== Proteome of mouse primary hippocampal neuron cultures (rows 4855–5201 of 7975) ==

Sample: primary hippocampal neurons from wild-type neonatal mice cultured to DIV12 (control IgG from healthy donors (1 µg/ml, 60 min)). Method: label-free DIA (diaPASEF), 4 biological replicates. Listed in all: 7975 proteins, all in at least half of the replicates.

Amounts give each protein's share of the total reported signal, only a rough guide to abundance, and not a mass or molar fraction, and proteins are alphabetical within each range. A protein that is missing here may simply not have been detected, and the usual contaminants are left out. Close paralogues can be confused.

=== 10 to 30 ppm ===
Aaas – Aladin [P58742]
Abcc1 – Multidrug resistance-associated protein 1 [O35379]
Acyp2 – Acylphosphatase-2 [P56375]
Adgrb3 – Adhesion G protein-coupled receptor B3 [Q80ZF8]
Afg2a – ATPase family gene 2 protein homolog A [Q3UMC0]
Akap6 – A kinase (PRKA) anchor protein 6 [E9Q9K8]
Akap8 – A-kinase anchor protein 8 [Q9DBR0]
Alg5 – Dolichyl-phosphate beta-glucosyltransferase [Q9DB25]
Alg9 – Alpha-1,2-mannosyltransferase ALG9 [Q8VDI9]
Ankzf1 – tRNA endonuclease ANKZF1 [Q80UU1]
Anpep – Aminopeptidase N [P97449]
Antkmt – Adenine nucleotide translocase lysine N-methyltransferase [Q501J2]
Apc2 – Adenomatous polyposis coli protein 2 [Q9Z1K7]
Aqr – RNA helicase aquarius [Q8CFQ3]
Arfgap3 – ADP-ribosylation factor GTPase-activating protein 3 [Q9D8S3]
Arl5a – ADP-ribosylation factor-like protein 5A [Q80ZU0]
Ash2l – Set1/Ash2 histone methyltransferase complex subunit ASH2 [Q91X20]
Asl – Argininosuccinate lyase [Q91YI0]
Atg2a – Autophagy-related protein 2 homolog A [Q6P4T0]
Aup1 – Lipid droplet-regulating VLDL assembly factor AUP1 [P70295]
B4gat1 – Beta-1,4-glucuronyltransferase 1 [Q8BWP8]
Babam1 – BRISC and BRCA1-A complex member 1 [Q3UI43]
Bacc1 – BPTF-associated chromatin complex component 1 [Q9DCT6]
Bccip – BRCA2 and CDKN1A-interacting protein [Q9CWI3]
Bcl7a – B-cell CLL/lymphoma 7 protein family member A [Q9CXE2]
Bet1l – BET1-like protein [O35153]
Bfar – Bifunctional apoptosis regulator [Q8R079]
Bnip3 – BCL2/adenovirus E1B 19 kDa protein-interacting protein 3 [O55003]
C2cd5 – C2 domain-containing protein 5 [Q7TPS5]
Ca2 – Carbonic anhydrase 2 [P00920]
Cacnb2 – Voltage-dependent L-type calcium channel subunit beta-2 [Q8CC27]
Calcoco1 – Calcium-binding and coiled-coil domain-containing protein 1 [Q8CGU1]
Castor2 – Cytosolic arginine sensor for mTORC1 subunit 2 [Q8CAB8]
Ccdc50 – Coiled-coil domain-containing protein 50 [Q810U5]
Ccdc85c – Coiled-coil domain-containing protein 85C [E9Q6B2]
Ccsap – Centriole, cilia and spindle-associated protein [Q8QZT2]
Cdc40 – Pre-mRNA-processing factor 17 [Q9DC48]
Cdc42ep1 – Cdc42 effector protein 1 [Q91W92]
Celf5 – CUGBP, Elav-like family member 5 [A0A5F8MPH2]
Celsr3 – Cadherin EGF LAG seven-pass G-type receptor 3 [Q91ZI0]
Ciao1 – Probable cytosolic iron-sulfur protein assembly protein CIAO1 [Q99KN2]
Cic – Protein capicua homolog [Q924A2]
Cnnm3 – Metal transporter CNNM3 [Q32NY4]
Cnot10 – CCR4-NOT transcription complex subunit 10 [Q8BH15]
Cntn3 – Contactin-3 [Q07409]
Coa7 – Cytochrome c oxidase assembly factor 7 [Q921H9]
Cog8 – Conserved oligomeric Golgi complex subunit 8 [Q9JJA2]
Commd4 – COMM domain-containing protein 4 [Q9CQ02]
Cpeb3 – Cytoplasmic polyadenylation element-binding protein 3 [Q7TN99]
Cry2 – Cryptochrome-2 [Q9R194]
Csad – Cysteine sulfinic acid decarboxylase [Q9DBE0]
Csmd1 – CUB and sushi domain-containing protein 1 [Q923L3]
Csmd3 – CUB and sushi domain-containing protein 3 [Q80T79]
Ctdp1 – RNA polymerase II subunit A C-terminal domain phosphatase [Q7TSG2]
Ctsa – Lysosomal protective protein [P16675]
Cyp20a1 – Cytochrome P450 20A1 [Q8BKE6]
Cyth2 – Cytohesin-2 [P63034]
Dapk3 – Death-associated protein kinase 3 [O54784]
Dcaf5 – DDB1- and CUL4-associated factor 5 [Q80T85]
Dchs1 – Protocadherin-16 [E9PVD3]
Ddrgk1 – DDRGK domain-containing protein 1 [Q80WW9]
Ddx19b – RNA helicase [Q8R3C7]
Ddx28 – Probable ATP-dependent RNA helicase DDX28 [Q9CWT6]
Ddx3y – ATP-dependent RNA helicase DDX3Y [Q62095]
Dennd2a – DENN domain-containing protein 2A [Q8C4S8]
Dennd5a – DENN domain-containing protein 5A [Q6PAL8]
Dgcr2 – Integral membrane protein DGCR2/IDD [P98154]
Dhx38 – RNA helicase [Q80X98]
Diablo – Diablo IAP-binding mitochondrial protein [Q9JIQ3]
Dmap1 – DNA methyltransferase 1-associated protein 1 [Q9JI44]
Dnajb12 – DnaJ homolog subfamily B member 12 [Q9QYI4]
Dnajb14 – DnaJ homolog subfamily B member 14 [Q149L6]
Dnajc16 – DnaJ homolog subfamily C member 16 [Q80TN4]
Dnajc9 – DnaJ homolog subfamily C member 9 [Q91WN1]
Dscaml1 – Cell adhesion molecule DSCAML1 [Q4VA61]
Dyrk2 – Dual specificity tyrosine-phosphorylation-regulated kinase 2 [Q5U4C9]
Eif1ad – Probable RNA-binding protein EIF1AD [Q3THJ3]
Elp6 – Elongator complex protein 6 [Q8BK75]
Emc10 – ER membrane protein complex subunit 10 [Q3TAS6]
Epha6 – Ephrin type-A receptor 6 [Q62413]
Erap1 – Endoplasmic reticulum aminopeptidase 1 [Q9EQH2]
Etnk1 – Ethanolamine kinase 1 [Q9D4V0]
Faf1 – FAS-associated factor 1 [P54731]
Fam117b – Protein FAM117B [Q3U3E2]
Fam210b – Protein FAM210B, mitochondrial [Q9D8B6]
Fam234a – Protein FAM234A [Q8C0Z1]
Fam89b – Leucine repeat adapter protein 25 [Q9QUI1]
Fat1 – FAT atypical cadherin 1 [A0A087WRT4]
Fbxo45 – F-box/SPRY domain-containing protein 1 [Q8K3B1]
Fez1 – Fasciculation and elongation protein zeta-1 [Q8K0X8]
Fhip2a – FHF complex subunit HOOK interacting protein 2A [Q8CDM8]
Fibcd1 – Fibrinogen C domain-containing protein 1 [A2AV25]
Fkbpl – FK506-binding protein-like [O35450]
Flrt3 – Leucine-rich repeat transmembrane protein FLRT3 [Q8BGT1]
Flvcr1 – Choline/ethanolamine transporter FLVCR1 [B2RXV4]
Fn3k – Fructosamine-3-kinase [Q9ER35]
Fndc3a – Fibronectin type-III domain-containing protein 3A [Q8BX90]
Frmd4b – FERM domain-containing protein 4B [Q920B0]
Fuca1 – Tissue alpha-L-fucosidase [Q99LJ1]
Fv4 – Retrovirus-related Env polyprotein from Fv-4 locus [P11370]
Gabra2 – Gamma-aminobutyric acid receptor subunit alpha-2 [P26048]
Gatad2a – Transcriptional repressor p66 alpha [Q8CHY6]
Gcsh – Glycine cleavage system H protein, mitochondrial [Q91WK5]
Gfod2 – Glucose-fructose oxidoreductase domain-containing protein 2 [Q9CYH5]
Ggct – Gamma-glutamylcyclotransferase [Q9D7X8]
Gm55359 – Predicted gene, 55359 [A0A2I3BQS8]
Gna12 – Guanine nucleotide-binding protein subunit alpha-12 [P27600]
Golm1 – Golgi membrane protein 1 [Q91XA2]
Gpc3 – Glypican-3 [Q8CFZ4]
Gpr162 – Probable G-protein coupled receptor 162 [Q3UN16]
Gprasp2 – G-protein coupled receptor-associated sorting protein 2 [Q8BUY8]
Grb14 – Growth factor receptor-bound protein 14 [Q9JLM9]
Grin2a – Glutamate receptor ionotropic, NMDA 2A [P35436]
Gsdme – Gasdermin-E [Q9Z2D3]
Gtf2e1 – General transcription factor IIE subunit 1 [Q9D0D5]
Gtf2h2 – General transcription factor IIH subunit 2 [Q9JIB4]
Gtf3c1 – General transcription factor 3C polypeptide 1 [Q8K284]
Gtf3c5 – General transcription factor 3C polypeptide 5 [Q8R2T8]
Hacl1 – 2-hydroxyacyl-CoA lyase 1 [Q9QXE0]
Hcn2 – Potassium/sodium hyperpolarization-activated cyclic nucleotide-gated channel 2 [O88703]
Hcn4 – Potassium/sodium hyperpolarization-activated cyclic nucleotide-gated channel 4 [O70507]
Hectd2 – Probable E3 ubiquitin-protein ligase HECTD2 [Q8CDU6]
Hecw1 – E3 ubiquitin-protein ligase HECW1 [Q8K4P8]
Herc3 – Hect domain and RLD 3 [A6H6S0]
Hmbox1 – Homeobox-containing protein 1 [Q8BJA3]
Hook2 – Protein Hook homolog 2 [Q7TMK6]
Hsd11b1 – 11-beta-hydroxysteroid dehydrogenase 1 [P50172]
Ica1 – Islet cell autoantigen 1 [P97411]
Ift20 – Intraflagellar transport protein 20 homolog [Q61025]
Ift27 – Intraflagellar transport protein 27 homolog [Q9D0P8]
Ift81 – Intraflagellar transport protein 81 homolog [O35594]
Ints11 – Integrator complex subunit 11 [Q9CWS4]
Ints2 – Integrator complex subunit 2 [Q80UK8]
Ints4 – Integrator complex subunit 4 [Q8CIM8]
Ipo13 – Importin-13 [Q8K0C1]
Itch – E3 ubiquitin-protein ligase Itchy [Q8C863]
Kctd21 – BTB/POZ domain-containing protein KCTD21 [Q3URF8]
Kctd6 – BTB/POZ domain-containing protein KCTD6 [Q8BNL5]
Kndc1 – Kinase non-catalytic C-lobe domain-containing protein 1 [Q0KK55]
Krit1 – Krev interaction trapped protein 1 [Q6S5J6]
Krt19 – Keratin, type I cytoskeletal 19 [P19001]
Las1l – Ribosomal biogenesis protein LAS1L [A2BE28]
Ldlr – Low-density lipoprotein receptor [P35951]
Lgals3 – Galectin-3 [P16110]
Lmf1 – Lipase maturation factor 1 [Q3U3R4]
Lmln – Leishmanolysin-like peptidase [Q8BMN4]
Lrig2 – Leucine-rich repeats and immunoglobulin-like domains protein 2 [Q52KR2]
Lrrc73 – Gm88 protein [B2RWC4]
Lrrc8c – Volume-regulated anion channel subunit LRRC8C [Q8R502]
Lrrfip2 – Leucine-rich repeat flightless-interacting protein 2 [Q91WK0]
Lrriq1 – Leucine-rich repeat- and IQ domain-containing protein 1 [Q0P5X1]
Lysmd2 – LysM and putative peptidoglycan-binding domain-containing protein 2 [Q9D7V2]
Lzts1 – Leucine zipper putative tumor suppressor 1 [P60853]
Maob – Amine oxidase [flavin-containing] B [Q8BW75]
Mapkap1 – Target of rapamycin complex 2 subunit MAPKAP1 [Q8BKH7]
Mbp – Myelin basic protein [P04370]
Mcmbp – Mini-chromosome maintenance complex-binding protein [Q8R3C0]
Mctp1 – Multiple C2 and transmembrane domain-containing protein 1 [E9PV86]
Mdk – Midkine [P12025]
Mdp1 – Magnesium-dependent phosphatase 1 [Q9D967]
Med13l – Mediator of RNA polymerase II transcription subunit 13-like [Q6JPI3]
Med16 – Mediator of RNA polymerase II transcription subunit 16 [Q6PGF3]
Mettl15 – 12S rRNA N(4)-cytidine methyltransferase METTL15 [Q9DCL4]
Mettl9 – Protein-L-histidine N-pros-methyltransferase [Q9EPL4]
Mical1 – [F-actin]-monooxygenase MICAL1 [Q8VDP3]
Mkln1 – Muskelin [O89050]
Mon1a – Vacuolar fusion protein MON1 homolog A [Q6PDG8]
Mrpl32 – Large ribosomal subunit protein bL32m [Q9DCI9]
Mrps10 – Small ribosomal subunit protein uS10m [Q80ZK0]
Mrps18c – Small ribosomal subunit protein bS18m [Q8R2L5]
Mrto4 – mRNA turnover protein 4 homolog [Q9D0I8]
Mtmr10 – Myotubularin-related protein 10 [Q7TPM9]
Mtpap – Poly(A) RNA polymerase, mitochondrial [Q9D0D3]
Mtres1 – Mitochondrial transcription rescue factor 1 [Q9CQF4]
Mtx3 – Metaxin [D3YTP3]
Myo3b – Myosin-IIIb [Q1EG27]
N4bp1 – NEDD4-binding protein 1 [Q6A037]
Ncoa1 – Nuclear receptor coactivator 1 [P70365]
Ndn – Necdin [P25233]
Neb – Nebulin [A0A571BF58]
Nek1 – Serine/threonine-protein kinase Nek1 [P51954]
Noa1 – Nitric oxide-associated protein 1 [Q9JJG9]
Nosip – Nitric oxide synthase-interacting protein [Q9D6T0]
Npas3 – Neuronal PAS domain-containing protein 3 [Q9QZQ0]
Nt5c3a – Cytosolic 5'-nucleotidase 3A [Q9D020]
Nudt3 – Diphosphoinositol polyphosphate phosphohydrolase 1 [Q9JI46]
Nup214 – Nuclear pore complex protein Nup214 [Q80U93]
Nup43 – Nucleoporin Nup43 [P59235]
Nyap1 – Neuronal tyrosine-phosphorylated phosphoinositide-3-kinase adapter 1 [Q6PFX7]
Oard1 – ADP-ribose glycohydrolase OARD1 [Q8R5F3]
Osbp2 – Oxysterol-binding protein 2 [Q5QNQ6]
Osbpl10 – Oxysterol-binding protein-related protein 10 [S4R1M9]
Ovca2 – Esterase OVCA2 [Q9D7E3]
P33monox – Putative monooxygenase p33MONOX [Q9DBN4]
Pacsin3 – Protein kinase C and casein kinase II substrate protein 3 [Q99JB8]
Paxbp1 – PAX3- and PAX7-binding protein 1 [P58501]
Pcdhb16 – Protocadherin beta 16 [Q91Y03]
Pcnx1 – Pecanex-like protein 1 [Q9QYC1]
Pcyt1b – Choline-phosphate cytidylyltransferase B [Q811Q9]
Pde4d – 3',5'-cyclic-AMP phosphodiesterase 4D [Q01063]
Pdp2 – [Pyruvate dehydrogenase [acetyl-transferring]]-phosphatase 2, mitochondrial [Q504M2]
Peg3 – Paternally-expressed gene 3 protein [Q3URU2]
Pex13 – Peroxisomal membrane protein PEX13 [Q9D0K1]
Pgap4 – GPI-N-acetylgalactosamine transferase PGAP4 [Q91YV9]
Phldb1 – Pleckstrin homology-like domain family B member 1 [Q6PDH0]
Pias1 – E3 SUMO-protein ligase PIAS1 [O88907]
Pip5k1a – Phosphatidylinositol 4-phosphate 5-kinase type-1 alpha [P70182]
Pkp3 – Plakophilin-3 [Q9QY23]
Plekha6 – Pleckstrin homology domain-containing family A member 6 [Q7TQG1]
Plod3 – Multifunctional procollagen lysine hydroxylase and glycosyltransferase LH3 [Q9R0E1]
Plxnd1 – Plexin-D1 [Q3UH93]
Pnkd – Probable thioesterase PNKD [Q69ZP3]
Pofut1 – GDP-fucose protein O-fucosyltransferase 1 [Q91ZW2]
Polr2i – DNA-directed RNA polymerase II subunit RPB9 [P60898]
Polr3a – DNA-directed RNA polymerase subunit [B2RXC6]
Polr3d – DNA-directed RNA polymerase III subunit RPC4 [Q91WD1]
Ppp1r14b – Protein phosphatase 1 regulatory subunit 14B [Q62084]
Ppp1r8 – Nuclear inhibitor of protein phosphatase 1 [Q8R3G1]
Ppp2r1b – Serine/threonine-protein phosphatase 2A 65 kDa regulatory subunit A beta isoform [Q7TNP2]
Prcc – Papillary Renal Cell carcinoma (Translocation-associated) [Q9EQC8]
Prkag1 – 5'-AMP-activated protein kinase subunit gamma-1 [O54950]
Prss39 – Inactive serine protease 39 [O70169]
Ptpn2 – Tyrosine-protein phosphatase non-receptor type 2 [Q06180]
Ptprr – Receptor-type tyrosine-protein phosphatase R [Q62132]
Pus7 – Pseudouridylate synthase 7 homolog [Q91VU7]
Pxk – PX domain-containing protein kinase-like protein [Q8BX57]
Q5EBG8 – Uncharacterized protein C1orf50 homolog
Q8K207 – Uncharacterized protein C1orf21 homolog
Rasgrf1 – Ras-specific guanine nucleotide-releasing factor 1 [P27671]
Rasgrf2 – Ras-specific guanine nucleotide-releasing factor 2 [P70392]
Rbbp6 – E3 ubiquitin-protein ligase RBBP6 [P97868]
Rbm10 – RNA-binding protein 10 [Q99KG3]
Rbm15b – Putative RNA-binding protein 15B [Q6PHZ5]
Rc3h2 – Roquin-2 [P0C090]
Rcor2 – REST corepressor 2 [Q8C796]
Rdh13 – Retinol dehydrogenase 13 [Q8CEE7]
Rela – Transcription factor p65 [Q04207]
Retreg1 – Reticulophagy regulator 1 [Q8VE91]
Rfc5 – Replication factor C subunit 5 [Q9D0F6]
Rgs10 – Regulator of G-protein signaling 10 [Q9CQE5]
Ric1 – Guanine nucleotide exchange factor subunit RIC1 [Q69ZJ7]
Rilpl1 – RILP-like protein 1 [Q9JJC6]
Ripk1 – Receptor-interacting serine/threonine-protein kinase 1 [Q60855]
Rlbp1 – Retinaldehyde-binding protein 1 [Q9Z275]
Rnf141 – RING finger protein 141 [Q99MB7]
Rnf20 – E3 ubiquitin-protein ligase BRE1A [Q5DTM8]
Rnf41 – E3 ubiquitin-protein ligase NRDP1 [Q8BH75]
Rpa2 – Replication protein A 32 kDa subunit [Q62193]
Rpgr – X-linked retinitis pigmentosa GTPase regulator [Q9R0X5]
Rps4l – 40S ribosomal protein S4 [Q3V1Z5]
Rsf1 – Remodeling and spacing factor 1 [E9PWW9]
Rspry1 – RING finger and SPRY domain-containing protein 1 [Q8BVR6]
Rusf1 – RUS family member 1 [Q91W34]
S100a16 – Protein S100-A16 [Q9D708]
Scrn3 – Secernin-3 [Q3TMH2]
Sdc4 – Syndecan-4 [O35988]
Sec22a – Vesicle-trafficking protein SEC22a [Q8BH47]
Serhl – Serine hydrolase-like protein [Q9EPB5]
Serpini1 – Neuroserpin [O35684]
Sgpp1 – Sphingosine-1-phosphate phosphatase 1 [Q9JI99]
Sgtb – Small glutamine-rich tetratricopeptide repeat-containing protein beta [Q8VD33]
Sh2d5 – SH2 domain-containing protein 5 [Q8JZW5]
Sike1 – Suppressor of IKBKE 1 [Q9CPR7]
Slc24a4 – Sodium/potassium/calcium exchanger 4 [Q8CGQ8]
Slc25a19 – Mitochondrial thiamine pyrophosphate carrier [Q9DAM5]
Slc25a29 – Mitochondrial basic amino acids transporter [Q8BL03]
Slc25a32 – Solute carrier family 25 member 32 [Q8BMG8]
Slc25a40 – Mitochondrial glutathione transporter SLC25A40 [Q8BGP6]
Slc29a4 – Equilibrative nucleoside transporter 4 [Q8R139]
Slc38a7 – Sodium-coupled neutral amino acid transporter 7 [Q8BWH0]
Slc39a12 – Zinc transporter ZIP12 [Q5FWH7]
Smim13 – Small integral membrane protein 13 [E9Q942]
Smim29 – Small integral membrane protein 29 [Q8R043]
Smpd4 – Sphingomyelin phosphodiesterase 4 [Q6ZPR5]
Snap23 – Synaptosomal-associated protein 23 [O09044]
Snx15 – Sorting nexin-15 [Q91WE1]
Snx9 – Sorting nexin-9 [Q91VH2]
Sox5 – Transcription factor SOX-5 [P35710]
Spg21 – Maspardin [Q9CQC8]
Spon1 – Spondin-1 [Q8VCC9]
Sppl2a – Signal peptide peptidase-like 2A [Q9JJF9]
Srek1 – Splicing regulatory glutamine/lysine-rich protein 1 [Q8BZX4]
Ssbp2 – Single-stranded DNA-binding protein 2 [Q9CYZ8]
Stk16 – Serine/threonine-protein kinase 16 [O88697]
Stk3 – Serine/threonine-protein kinase 3 [Q9JI10]
Stk38 – Serine/threonine-protein kinase 38 [Q91VJ4]
Strada – STE20-related kinase adapter protein alpha [Q3UUJ4]
Stxbp6 – Syntaxin-binding protein 6 [Q8R3T5]
Syvn1 – E3 ubiquitin-protein ligase synoviolin [Q9DBY1]
Tanc1 – Protein TANC1 [Q0VGY8]
Tatdn1 – Deoxyribonuclease TATDN1 [Q6P8M1]
Tdrd7 – Tudor domain-containing protein 7 [Q8K1H1]
Tefm – Transcription elongation factor, mitochondrial [Q5SSK3]
Tesc – Calcineurin B homologous protein 3 [Q9JKL5]
Tfb1m – Dimethyladenosine transferase 1, mitochondrial [Q8JZM0]
Tfcp2 – Alpha-globin transcription factor CP2 [Q9ERA0]
Tgfb2 – Transforming growth factor beta-2 proprotein [P27090]
Thoc5 – THO complex subunit 5 homolog [Q8BKT7]
Tia1 – Cytotoxic granule associated RNA binding protein TIA1 [P52912]
Timmdc1 – Complex I assembly factor TIMMDC1, mitochondrial [Q8BUY5]
Tle3 – Transducin-like enhancer protein 3 [Q08122]
Tm9sf1 – Transmembrane 9 superfamily member 1 [Q9DBU0]
Tmem126b – Complex I assembly factor TMEM126B, mitochondrial [Q9D1R1]
Tmem175 – Endosomal/lysosomal proton channel TMEM175 [Q9CXY1]
Tmem256 – Transmembrane protein 256 [Q5F285]
Tmem94 – Transmembrane protein 94 [Q7TSH8]
Tmod1 – Tropomodulin-1 [P49813]
Tmod3 – Tropomodulin-3 [Q9JHJ0]
Tmppe – Transmembrane protein with metallophosphoesterase domain [D3Z286]
Tnrc6b – Trinucleotide repeat-containing gene 6B protein [Q8BKI2]
Tomm5 – Mitochondrial import receptor subunit TOM5 homolog [B1AXP6]
Top3b – DNA topoisomerase 3-beta-1 [Q9Z321]
Tp53rkb – EKC/KEOPS complex subunit Tp53rkb [Q99PW4]
Tpd52l1 – Tumor protein D53 [O54818]
Tsr1 – Pre-rRNA-processing protein TSR1 homolog [Q5SWD9]
Ttc39b – Tetratricopeptide repeat protein 39B [Q8BYY4]
Ttc39c – Tetratricopeptide repeat protein 39C [Q8VE09]
Ttc9 – Tetratricopeptide repeat protein 9A [Q3V038]
Tut4 – Terminal uridylyltransferase 4 [B2RX14]
Txndc16 – Thioredoxin domain-containing protein 16 [Q7TN22]
Txnl4a – Thioredoxin-like protein 4A [P83877]
Ubac1 – Ubiquitin-associated domain-containing protein 1 [Q8VDI7]
Ube2j2 – Ubiquitin-conjugating enzyme E2 J2 [Q6P073]
Ube2r2 – Ubiquitin-conjugating enzyme E2 R2 [Q6ZWZ2]
Ubr5 – E3 ubiquitin-protein ligase UBR5 [Q80TP3]
Ulk1 – Serine/threonine-protein kinase ULK1 [O70405]
Umps – Uridine 5'-monophosphate synthase [P13439]
Uqcc2 – Ubiquinol-cytochrome c reductase complex assembly factor 2 [Q9CQY6]
Usp22 – Ubiquitin carboxyl-terminal hydrolase 22 [Q5DU02]
Usp34 – Ubiquitin carboxyl-terminal hydrolase 34 [Q6ZQ93]
Ust – Uronyl 2-sulfotransferase [Q8BUB6]
Utp20 – Small subunit processome component 20 homolog [Q5XG71]
Vash1 – Tubulinyl-Tyr carboxypeptidase 1 [Q8C1W1]
Vezt – Vezatin [Q3ZK22]
Vhl – von Hippel-Lindau disease tumor suppressor [P40338]
Virma – Protein virilizer homolog [A2AIV2]
Vmp1 – Vacuole membrane protein 1 [Q99KU0]
Xpr1 – Solute carrier family 53 member 1 [Q9Z0U0]
Yif1a – Protein YIF1A [Q91XB7]
Yif1b – Protein YIF1B [Q9CX30]
Yipf3 – Protein YIPF3 [Q3UDR8]
Zdhhc17 – Palmitoyltransferase ZDHHC17 [Q80TN5]
Zfyve9 – Zinc finger FYVE domain-containing protein [A2A8R0]
Zhx3 – Zinc fingers and homeoboxes protein 3 [Q8C0Q2]
Znf22 – Zinc finger protein 22 [Q9ERU3]
Znf385b – Zinc finger protein 385B [Q8BXJ8]
Zwint – Outer kinetochore KNL1 complex subunit ZWINT [Q9CQU5]